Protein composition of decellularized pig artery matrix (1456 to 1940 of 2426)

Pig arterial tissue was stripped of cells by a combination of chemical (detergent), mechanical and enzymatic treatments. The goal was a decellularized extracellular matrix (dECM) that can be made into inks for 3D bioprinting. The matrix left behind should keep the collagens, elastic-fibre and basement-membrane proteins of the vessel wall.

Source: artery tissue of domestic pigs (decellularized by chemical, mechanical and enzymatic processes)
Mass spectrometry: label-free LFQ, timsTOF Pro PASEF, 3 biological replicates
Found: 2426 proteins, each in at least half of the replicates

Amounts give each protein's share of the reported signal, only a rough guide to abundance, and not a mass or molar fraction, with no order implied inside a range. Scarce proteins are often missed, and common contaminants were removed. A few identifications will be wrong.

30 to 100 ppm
Gene or accession	Name
A0A0B8RTW8	BAG domain-containing protein
A0A286ZQ12	Coatomer subunit gamma
A0A286ZXF1	Cytochrome-b5 reductase
A0A286ZZB2	Syntaxin-binding protein 1 isoform b
A0A287B8E9	Src substrate cortactin isoform a
A0A480HM12	Interferon-induced GTP-binding protein Mx1
A0A480IL49	Rho GTPase-activating protein 17 isoform 1
A0A480IQB5	Tensin-2
A0A480TDS9	Non-specific serine/threonine protein kinase
A0A480V2S8	Carbohydrate sulfotransferase
A0A480V376	Glutamine amidotransferase
A0A480XDV0	Dolichyl-diphosphooligosaccharide--protein glycosyltransferase subunit 1
A0A480Z346	E3 ubiquitin-protein ligase RNF213 isoform 3
A0A4X1SH92	SERPIN domain-containing protein
A0A4X1SKQ9	Ubiquitinyl hydrolase 1
A0A4X1ST87	Conserved oligomeric Golgi complex subunit 6
A0A4X1T0R2	GB1/RHD3-type G domain-containing protein
A0A4X1T7Z8	Tumor susceptibility 101
A0A4X1TDR1	Nuclear pore complex protein Nup214 isoform 2
A0A4X1TWU0	Unconventional myosin-XVIIIa
A0A4X1U179	Ig-like domain-containing protein
A0A4X1UKM5	Peptide-N(4)-(N-acetyl-beta-glucosaminyl)asparagine amidase isoform X1-like
A0A4X1UM50	Tensin-1
A0A4X1V380	Actin-like protein 6A isoform 1
A0A4X1VKZ6	Ras-related GTP-binding protein
A0A4X1VPC9	182 kDa tankyrase-1-binding protein
A0A4X1VSX2	Rho guanine nucleotide exchange factor 10 isoform X3
A0A4X1VTP0	Plexin-A4 isoform X1
A0A4X1VWW3	Protein argonaute-1 isoform 1
A0A5G2QNU8	WH1 domain-containing protein
A0A5G2QWL4	Interferon-induced transmembrane protein 1
A0A5G2RCL3	Tubulin gamma chain
A0A5G2REL3	Cysteinyl-tRNA synthetase
A0SEH0	Complement component C6
AAMDC	Uncharacterized protein
AARSD1	AA_TRNA_LIGASE_II_ALA domain-containing protein
ABCF1	ATP-binding cassette sub-family F member 1
ABR	Active breakpoint cluster region-related protein
ACE	Angiotensin-converting enzyme
ACOT11	Uncharacterized protein
ACSL1	AMP-binding domain-containing protein
ADA	Adenosine aminohydrolase
ADGRL2	Uncharacterized protein
ADHFE1	Alcohol dehydrogenase iron-containing protein 1
ADI1	1,2-dihydroxy-3-keto-5-methylthiopentene dioxygenase
ADK	Adenosine kinase
ADPRS	Poly(ADP-ribose) glycohydrolase ARH3
AGK	DAGKc domain-containing protein
AGT	Angiotensin 1-10
AHSA1	Aha1_N domain-containing protein
AK4	Adenylate kinase 4, mitochondrial
ALDH16A1	Uncharacterized protein
ALDH1B1	Aldedh domain-containing protein
ALG10	Dol-P-Glc:Glc(2)Man(9)GlcNAc(2)-PP-Dol alpha-1,2-glucosyltransferase
ALYREF	RRM domain-containing protein
ANKFY1	Uncharacterized protein
ANO10	Anoctamin
ANTXR1	VWFA domain-containing protein
ANXA8	Annexin
AP1G1	AP-1 complex subunit gamma
AP2A2	AP-2 complex subunit alpha
AP3B1	AP-3 complex subunit beta
APIP	Methylthioribulose-1-phosphate dehydratase
APOB	Apolipoprotein B-100
APOE	Apolipoprotein E
APRT	Adenine phosphoribosyltransferase
ARFGAP3	Arf-GAP domain-containing protein
ARHGDIB	Uncharacterized protein
ARHGEF25	Rho guanine nucleotide exchange factor 25 isoform 1
ARL3	ADP-ribosylation factor-like protein 3
ASL	Uncharacterized protein
ATG3	Autophagy_act_C domain-containing protein
ATIC	5-aminoimidazole-4-carboxamide ribonucleotide formyltransferase
ATP1B3	Sodium/potassium-transporting ATPase subunit beta
ATP2A3	Sarcoplasmic/endoplasmic reticulum calcium ATPase 3
B0FMQ4	Beta-sarcoglycan
B2DD01	ANK_REP_REGION domain-containing protein
B3GLCT	Uncharacterized protein
BASP1	Uncharacterized protein
BLVRB	Flavin reductase (NADPH)
BTF3L4	Transcription factor BTF3
C10H9orf64	Queuosine salvage protein
C8B	Complement component 8 subunit beta
C8G	Complement component C8G
CAB39	Uncharacterized protein
CAMK1	Protein kinase domain-containing protein
CAND2	TIP120 domain-containing protein
CAP2	Adenylyl cyclase-associated protein
CARHSP1	CSD_1 domain-containing protein
CASKIN2	Uncharacterized protein
CASP6	Uncharacterized protein
CCAR2	Cell cycle and apoptosis regulator protein 2
CD276	Uncharacterized protein
CD46	Membrane cofactor protein
CD47	Leukocyte surface antigen CD47
CDC5L	Uncharacterized protein
CDK5RAP1	Uncharacterized protein
CDV3	Uncharacterized protein
CELF1	Uncharacterized protein
CENPV	GFA domain-containing protein
CEP192	Uncharacterized protein
CHCHD3	MICOS complex subunit MIC19 isoform 2
CISD1	CDGSH iron sulfur domain 1
CLASP1	Uncharacterized protein
CMAS	CMP-N-acetylneuraminic acid synthase
CMBL	Carboxymethylenebutenolidase homolog
CMPK1	UMP-CMP kinase
CMPK2	Thymidylate_kin domain-containing protein
CNOT1	Uncharacterized protein
COCH	Cochlin isoform X2
COL7A1	Uncharacterized protein
COPS2	COP9 signalosome complex subunit 2
COPZ1	Coatomer subunit zeta
COPZ2	Coatomer subunit zeta
CPT1A	Carnitine O-palmitoyltransferase
CPXM2	F5/8 type C domain-containing protein
CRIP2	Cysteine-rich protein 2
CRTC3	Uncharacterized protein
CRYZ	Quinone oxidoreductase
CSAD	Uncharacterized protein
CSDE1	Uncharacterized protein
CSTB	Cystatin-B
CSTF1	Cleavage stimulation factor subunit 1
CTSZ	Cathepsin X
CUL2	CULLIN_2 domain-containing protein
CUL3	CULLIN_2 domain-containing protein
CYCS	Cytochrome c
DAPK3	Protein kinase domain-containing protein
DCAF7	WD_REPEATS_REGION domain-containing protein
DCLK1	Uncharacterized protein
DCPS	m7GpppX diphosphatase
DCTN5	Dynactin subunit 5
DDAH1	Dimethylargininase
DDX5	RNA helicase
DENR	Density-regulated protein
DERA	2-deoxy-D-ribose 5-phosphate aldolase
DHRS11	Dehydrogenase/reductase SDR family member 11
DHRS4	Dehydrogenase/reductase SDR family member 4
DNAJA2	Uncharacterized protein
DNAJB11	DnaJ homolog subfamily B member 11
DNAJC11	J domain-containing protein
DPM1	Dolichol-phosphate mannosyltransferase subunit 1
DPP3	Dipeptidyl peptidase 3
DPYD	Dihydropyrimidine dehydrogenase [NADP(+)]
DYNC1LI1	Dynein light intermediate chain
DYNLRB1	Dynein light chain roadblock
ECHDC1	Uncharacterized protein
ECM1	Uncharacterized protein
EDC4	Enhancer of mRNA-decapping protein 4
EEA1	Early endosome antigen 1
EEF1E1	GST C-terminal domain-containing protein
EEFSEC	Tr-type G domain-containing protein
EFHD1	EF-hand domain-containing protein D1 isoform 1
EIF1	SUI1 domain-containing protein
EIF2AK2	Uncharacterized protein
EIF3D	Eukaryotic translation initiation factor 3 subunit D
EIF3K	Eukaryotic translation initiation factor 3 subunit K
EIF4G2	Uncharacterized protein
EIF5	Eukaryotic translation initiation factor 5
EIF5B	Eukaryotic translation initiation factor 5B
EMILIN2	Elastin microfibril interfacer 2
EML3	WD_REPEATS_REGION domain-containing protein
EMP3	Epithelial membrane protein 3
ENOSF1	L-fuconate dehydratase
ENPP6	Glycerophosphocholine cholinephosphodiesterase ENPP6
EPHX1	Epoxide hydrolase 1
EPN1	ENTH domain-containing protein
EPS15L1	Epidermal growth factor receptor substrate 15-like 1 isoform 3
EWSR1	Uncharacterized protein
EXOC6B	Exocyst complex component
F13A1	Coagulation factor XIII A chain
F1RHN4	Thioredoxin reductase 2
F1RI50	Forkhead box protein K1
F1RMV5	Lactamase_B domain-containing protein
F1RT62	Integrin alpha-3 preproprotein
F1RWP0	Phosphoribosyl pyrophosphate synthase-associated protein 1 isoform 1
F1S4Y0	Acetyl-coenzyme A synthetase, cytoplasmic isoform 3
F1S573	Alpha-amylase
F1S8S9	SEC7 domain-containing protein
F1SAM8	Non-specific serine/threonine protein kinase
F1SP27	IkappaB kinase complex-associated protein
F2	Prothrombin
F2Z581	Histone domain-containing protein
FAF2	FAS-associated factor 2
FAM114A1	Uncharacterized protein
FAM3C	Protein FAM3C
FAM98B	Uncharacterized protein
FBXO6	Uncharacterized protein
FETUB	Fetuin-B isoform 1
FHL2	Uncharacterized protein
FIS1	Mitochondrial fission 1 protein
FKBP1A	Peptidylprolyl isomerase
FKBP7	Peptidylprolyl isomerase
FKBP8	Peptidylprolyl isomerase
FKBP9	Peptidylprolyl isomerase
FLOT2	Flotillin
FN3KRP	Protein-ribulosamine 3-kinase
FNTB	Protein farnesyltransferase subunit beta
FOLH1	Glutamate carboxypeptidase 2
FOLR3	Folate binding protein
FPGT	Fucokinase domain-containing protein
FUS	RNA-binding protein FUS
G3BP1	Uncharacterized protein
GALNT16	Polypeptide N-acetylgalactosaminyltransferase
GCDH	Glutaryl-CoA dehydrogenase, mitochondrial
GCLC	Gamma-ECS
GLIPR2	SCP domain-containing protein
GMDS	GDP-D-mannose dehydratase
GMPPA	Mannose-1-phosphate guanylyltransferase regulatory subunit alpha
GNA13	Uncharacterized protein
GNAO1	Uncharacterized protein
GNPDA1	Glucosamine-6-phosphate isomerase
GOLGA2	Uncharacterized protein
GORASP1	GRASP55_65 domain-containing protein
GSTK1	DSBA domain-containing protein
GSTZ1	Maleylacetoacetate isomerase
GUCY1B1	Guanylate cyclase
GULP1	PID domain-containing protein
GYS1	Glycogen [starch] synthase
HACD3	Very-long-chain (3R)-3-hydroxyacyl-CoA dehydratase
HAPLN3	Uncharacterized protein
HAT1	Histone acetyltransferase type B catalytic subunit
HDAC2	Histone deacetylase
HINT1	HIT domain-containing protein
HINT2	HIT domain-containing protein
HMGB1	High mobility group protein B1
HMGB2	High mobility group protein B2
HNRNPUL1	B30.2/SPRY domain-containing protein
HPRT1	Hypoxanthine-guanine phosphoribosyltransferase
HSPA12A	Uncharacterized protein
HSPA12B	Uncharacterized protein
HUWE1	HECT-type E3 ubiquitin transferase
I3L5T3	rRNA 2-O-methyltransferase fibrillarin isoform X2
I3LCZ7	Dynamin GTPase
I3LKF2	TRIO and F-actin-binding protein isoform 1
I3LP37	AIR synthase
I3LVI2	Peptidylprolyl isomerase
IDE	Uncharacterized protein
IDI1	Isopentenyl-diphosphate Delta-isomerase
IFIT1	Interferon-induced protein with tetratricopeptide repeats 1
IGF2BP2	Uncharacterized protein
IMPA1	Inositol monophosphatase 1
IMPDH	Inosine-5-monophosphate dehydrogenase
INMT	Uncharacterized protein
INPP5A	IPPc domain-containing protein
IPO7	Importin N-terminal domain-containing protein
ITGAV	Integrin_alpha2 domain-containing protein
ITIH2	Inter-alpha-trypsin inhibitor heavy chain H2
ITPR1	Uncharacterized protein
JAB1	C-Jun activation domain binding protein-1
K9IVK2	E3 SUMO-protein ligase RanBP2 isoform X8
K9J4W0	Inter-alpha-trypsin inhibitor heavy chain H5
KBTBD11	BTB domain-containing protein
KLC1	Kinesin light chain
KLKB1	Uncharacterized protein
KPNA3	Importin subunit alpha
KPNA6	Importin subunit alpha
LCP1	Uncharacterized protein
LDLRAP1	PID domain-containing protein
LETM1	LETM1 and EF-hand domain-containing protein 1, mitochondrial
LIMCH1	Uncharacterized protein
LIMS1	LIM and senescent cell antigen-like-containing domain protein
LNPEP	Aminopeptidase
LOC100154044	RRM domain-containing protein
LOC100156325	SERPIN domain-containing protein
LOC100623656	Sulfotransferase
LOC100738475	Core histone macro-H2A
LPCAT3	Lysophospholipid acyltransferase 5
LRPPRC	Leucine-rich PPR motif-containing protein, mitochondrial isoform X1
LRRC17	Uncharacterized protein
LRRFIP1	Uncharacterized protein
LSM8	U6 snRNA-associated Sm-like protein LSm8
LSS	Terpene cyclase/mutase family member
LTBP3	Uncharacterized protein
LYPLA1	Uncharacterized protein
LZIC	Leucine zipper and CTNNBIP1 domain-containing protein
MACROD1	Macro domain-containing protein
MAP2K2	Dual specificity mitogen-activated protein kinase kinase 2
MAP2K3	Protein kinase domain-containing protein
MAP3K20	Protein kinase domain-containing protein
MAP4K4	Uncharacterized protein
MAPRE2	Microtubule-associated protein RP/EB family member 2
MAT2A	S-adenosylmethionine synthase
MCFD2	Uncharacterized protein
MCT7	Tryptase
ME3	Malic enzyme
MFAP5	Uncharacterized protein
MMRN1	Multimerin-1 isoform X2
MMUT	Methylmalonyl-CoA mutase, mitochondrial
MOB1A	Uncharacterized protein
MSRB3	Peptide-methionine (R)-S-oxide reductase
MT-ND4	NADH-ubiquinone oxidoreductase chain 4
MTCH1	Uncharacterized protein
MTDH	Uncharacterized protein
MTFR1L	Uncharacterized protein
MTMR9	Myotubularin phosphatase domain-containing protein
MVB12A	ESCRT-I complex subunit MVB12A
NAP1L1	Uncharacterized protein
NAP1L4	Uncharacterized protein
NAPRT1	Nicotinate phosphoribosyltransferase
NCAM1	Uncharacterized protein
NDRG1	N-myc downstream-regulated gene 1 protein
NDUFA10	NADH dehydrogenase [ubiquinone] 1 alpha subcomplex subunit 10, mitochondrial
NDUFC2	Uncharacterized protein
NDUFS8	Complex I-23kD
NEDD4	E3 ubiquitin-protein ligase
NFIB	Nuclear factor 1
NFKB1	Nuclear factor NF-kappa-B p105 subunit
NLRX1	NLR family member X1
NMT1	Glycylpeptide N-tetradecanoyltransferase
NOP58	Nop domain-containing protein
NOTO	SET domain-containing protein
NPEPL1	CYTOSOL_AP domain-containing protein
NPLOC4	Uncharacterized protein
NPM1	Nucleophosmin
NUDCD1	NudC domain-containing protein 1
NUDT2	Bis(5'-nucleosyl)-tetraphosphatase [asymmetrical]
NUP155	Uncharacterized protein
NUP98	Nuclear pore complex protein Nup96
OMD	Osteomodulin
ORM1	Alpha-1 acid glycoprotein
OSGEP	Probable tRNA N6-adenosine threonylcarbamoyltransferase
OSTF1	Osteoclast-stimulating factor 1
P3H3	Prolyl 3-hydroxylase 3
P4HA1	TPR_REGION domain-containing protein
PALM2AKAP2	A-kinase anchor protein 2 isoform X1
PC	Pyruvate carboxylase
PCBD1	4a-hydroxytetrahydrobiopterin dehydratase
PCCB	Propionyl-CoA carboxylase beta chain, mitochondrial
PDE5A	Phosphodiesterase
PDK2	Protein-serine/threonine kinase
PDXK	Pyridoxal kinase
PEX19	Peroxin-19
PGLS	6-phosphogluconolactonase
PGM2	Uncharacterized protein
PHPT1	14 kDa phosphohistidine phosphatase
PI-9	Serine protease inhibitor 9
PICALM	ENTH domain-containing protein
PIN1	Peptidyl-prolyl cis-trans isomerase
PITHD1	PITH domain-containing protein
PITPNA	Uncharacterized protein
PITPNB	Uncharacterized protein
PKN2	Protein kinase C
PLA2G4A	Phospholipase A2
PLCB4	1-phosphatidylinositol 4,5-bisphosphate phosphodiesterase
PLCE1	Phosphoinositide phospholipase C
PLCG1	1-phosphatidylinositol 4,5-bisphosphate phosphodiesterase gamma
PLIN3	Perilipin-3
PLSCR3	Phospholipid scramblase
PMM2	Phosphomannomutase
POLDIP2	ApaG domain-containing protein
PPCS	Uncharacterized protein
PPOX	Protoporphyrinogen oxidase
PPP1R7	Uncharacterized protein
PPP1R9B	PDZ domain-containing protein
PPP5C	Serine/threonine-protein phosphatase
PRDX5	Peroxiredoxin-5
PRKAG1	5'-AMP-activated protein kinase subunit gamma-1
PRKCSH	Glucosidase 2 subunit beta
PRKRA	Uncharacterized protein
PRMT5	Protein arginine N-methyltransferase 5
PROS1	Vitamin K-dependent protein S
PRPF40A	Uncharacterized protein
PRUNE1	DHHA2 domain-containing protein
PRXL2A	Uncharacterized protein
PSIP1	PWWP domain-containing protein
PSMB2	Proteasome subunit beta
PSMD8	26S proteasome non-ATPase regulatory subunit 8
PSME1	Proteasome activator complex subunit 1
PTGR1	Prostaglandin reductase 1
PTGR2	15-oxoprostaglandin 13-reductase
PTPN1	Tyrosine-protein phosphatase non-receptor type
PTPN23	Tyrosine-protein phosphatase non-receptor type 23
PTPRK	Protein-tyrosine-phosphatase
PXMP2	Uncharacterized protein
PYCR2	Pyrroline-5-carboxylate reductase
Q69DK8	Complement C1s subcomponent
RAB34	Ras-related protein Rab-34
RAD23B	UV excision repair protein RAD23
RALY	RRM domain-containing protein
RANBP3	RanBD1 domain-containing protein
RARRES2	Chemerin
RASA3	Uncharacterized protein
RASL12	Uncharacterized protein
RBMX	Uncharacterized protein
RBPMS	RRM domain-containing protein
RECQL	ATP-dependent DNA helicase
RENBP	N-acylglucosamine 2-epimerase
RIC8A	Protein Ric-8A
ROCK1	Non-specific serine/threonine protein kinase
RPL18A	Ribosomal_L18A domain-containing protein
RPL23A	Ribosomal_L23eN domain-containing protein
RPL27	Large ribosomal subunit protein eL27
RPL36	60S ribosomal protein L36
RPS11	40S ribosomal protein S11
RPS15	Small ribosomal subunit protein uS19
RTCA	RNA 3-terminal phosphate cyclase
RTN3	Reticulon
RTRAF	RNA transcription, translation and transport factor protein
RUFY1	RUN and FYVE domain-containing protein 1 isoform a
SACM1L	Phosphatidylinositide phosphatase SAC1 isoform 1
SAE1	ThiF domain-containing protein
SAMHD1	Deoxynucleoside triphosphate triphosphohydrolase SAMHD1
SARM1	NAD(+) hydrolase SARM1
SBDS	Ribosome maturation protein SBDS
SCAMP3	Secretory carrier-associated membrane protein
SCARB2	Uncharacterized protein
SCFD2	Uncharacterized protein
SDCBP	Uncharacterized protein
SEC23IP	DDHD domain-containing protein
SELENOF	Selenoprotein F
SEPHS1	Selenide, water dikinase
SEPTIN6	Septin-type G domain-containing protein
SERPINA1	Alpha-1-antitrypsin
SERPINE1	Plasminogen activator inhibitor 1
SF3A1	Splicing factor 3A subunit 1
SH3BGRL3	Uncharacterized protein
SIRT2	Deacetylase sirtuin-type domain-containing protein
SKIV2L	Superkiller complex protein 2
SKP1	S-phase kinase-associated protein 1
SLA-B	MHC class I antigen
SLA-DQB1	SLA class II histocompatibility antigen, DQ haplotype D beta chain
SLC25A20	Mitochondrial carnitine/acylcarnitine carrier protein
SLC25A24	Uncharacterized protein
SLC3A2	Aamy domain-containing protein
SLC44A2	Choline transporter-like protein 2
SLC4A1	Anion exchange protein
SMAD4	Mothers against decapentaplegic homolog 4
SMC3	SMC hinge domain-containing protein
SNF8	Vacuolar-sorting protein SNF8
SNRNP40	WD_REPEATS_REGION domain-containing protein
SNU13	Ribonucloprotein
SNX1	Sorting nexin-1
SNX4	PX domain-containing protein
SNX5	Sorting nexin
SPTLC1	Uncharacterized protein
SRP68	Signal recognition particle subunit SRP68
SRSF10	RRM domain-containing protein
SSRP1	FACT complex subunit SSRP1
STAG2	SCD domain-containing protein
STAM	Uncharacterized protein
STIP1	Uncharacterized protein
STK38L	Serine/threonine kinase 38 like protein
STON2	Stonin-2
STXBP3	Syntaxin-binding protein 3
SUCLA2	Succinate--CoA ligase [ADP-forming] subunit beta, mitochondrial
SUPT16H	FACT complex subunit
TAB1	PPM-type phosphatase domain-containing protein
TBL2	WD_REPEATS_REGION domain-containing protein
TERB1	NEDD8-activating enzyme E1 regulatory subunit
TFCP2	Alpha-globin transcription factor CP2 isoform 2
THBS1	Thrombospondin-1
THYN1	Thymocyte nuclear protein 1
TJP1	Uncharacterized protein
TM9SF3	Transmembrane 9 superfamily member
TMOD3	Uncharacterized protein
TNPO2	Importin N-terminal domain-containing protein
TOM1	Uncharacterized protein
TOMM22	Mitochondrial import receptor subunit TOM22 homolog
TOMM40	Uncharacterized protein
TOMM70	TPR_REGION domain-containing protein
TPR	Nucleoprotein TPR
TRIM47	Uncharacterized protein
TSFM	Elongation factor Ts, mitochondrial
TTC37	Tetratricopeptide repeat protein 37 isoform X1
TTR	Transthyretin
TUBGCP2	Gamma-tubulin complex component
TXN	Thioredoxin
TXNDC17	Thioredoxin domain-containing protein 17
TXNL1	PITH domain-containing protein
UBA2	ThiF domain-containing protein
UBE2I	UBC core domain-containing protein
UBE2M	UBC core domain-containing protein
UBR4	UBR-type domain-containing protein
UCHL3	Ubiquitin carboxyl-terminal hydrolase isozyme L3
UEVLD	UEV domain-containing protein
UFL1	E3 UFM1-protein ligase 1
USP14	Ubiquitin carboxyl-terminal hydrolase
VP26B	Vacuolar protein sorting 26-like protein B
VPS13C	Vacuolar protein sorting-associated protein 13C isoform 2B
VPS26C	Uncharacterized protein
VPS33A	Uncharacterized protein
VPS45	Uncharacterized protein
VTN	Vitronectin
WDR61	WD repeat-containing protein 61 isoform a